TG 18:1_18:1_22:1

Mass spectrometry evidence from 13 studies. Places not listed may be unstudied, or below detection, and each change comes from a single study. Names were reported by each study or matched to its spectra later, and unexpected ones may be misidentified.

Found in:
* skeletal muscle (Danio rerio) [1 study]
* dried blood spots (Homo sapiens) [1 study]
* blood serum (Homo sapiens) [1 study]
* blood plasma (Homo sapiens) [1 study]
* bone (Homo sapiens) [1 study]
* superior frontal grey matter (Homo sapiens) [1 study]
* superior frontal white matter (Homo sapiens) [1 study]
* superior parietal grey matter (Homo sapiens) [1 study]
* superior parietal white matter (Homo sapiens) [1 study]
* A375 cells (Homo sapiens) [1 study]
* MIA PaCa-2 cells (Homo sapiens) [1 study]
* blood (Homo sapiens) [1 study]
* adrenal gland (Mus musculus) [1 study]
* brown adipose tissue (Mus musculus) [1 study]
* ear skin (Mus musculus) [1 study]
* kidney (Mus musculus) [1 study]
* liver (Mus musculus) [1 study]
* skeletal muscle (Mus musculus) [1 study]
* small intestine (Mus musculus) [1 study]
* testis (Mus musculus) [1 study]
* white adipose tissue (Mus musculus) [1 study]
* blood plasma (Mus musculus) [1 study]
* CD8+ T cells (Mus musculus) [1 study]

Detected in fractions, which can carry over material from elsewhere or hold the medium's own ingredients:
* blood plasma, lipoprotein fractions (Mus musculus) [1 study]

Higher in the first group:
* activated OT-I CD8+ T cells from mice expanded in culture; phosphoethanolamine (3 days) vs control medium: 1.8-fold (n=5)
* activated OT-I CD8+ T cells from mice expanded in culture; phosphoethanolamine (5 days) vs control medium: 2-fold (n=5)
* dried blood spots from older men; diabetes vs non-diabetic controls: 2.6-fold (n=5)
* primary human subcutaneous white preadipocytes expanded in culture and differentiated into adipocytes; 3 days after induction of differentiation vs preadipocytes: 6.4-fold (n=3)

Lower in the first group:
* liver of 8-10 week old male C57BL/6J mice; Fads2 knockout vs wild type: 2.1-fold (n=3)